Title: Proteome of Escherichia coli after guided degradation of the fluorescent protein mKate2

Escherichia coli cells expressing the red fluorescent protein mKate2 were compared with and without 8 hours of degradation by a guided labeling system. In this system a de novo designed guide protein binds the target and recruits McsB, an arginine kinase whose phosphoarginine marks, in the bacteria where it is native, target proteins for destruction by a Clp protease. The comparison shows whether degradation is confined to the intended target or spills over onto native bacterial proteins.

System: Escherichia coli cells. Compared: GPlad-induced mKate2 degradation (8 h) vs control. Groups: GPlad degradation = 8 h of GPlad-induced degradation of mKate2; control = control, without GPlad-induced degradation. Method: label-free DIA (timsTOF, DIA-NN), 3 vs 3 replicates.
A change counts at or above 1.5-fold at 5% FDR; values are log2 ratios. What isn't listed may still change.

Of 2060 proteins compared, none was higher and 1 lower in “GPlad degradation” than in “control”.

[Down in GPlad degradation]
* mKATE2; -6.4, 3/3 agree, q=0.04

mKate2, the intended target, falls to a small fraction of its control level, pointing to efficient degradation of the guided target over the 8-hour window. Ribosomal proteins sit somewhat lower overall in the degrading cells, a modest shift that may reflect the burden of expressing the extra degradation machinery.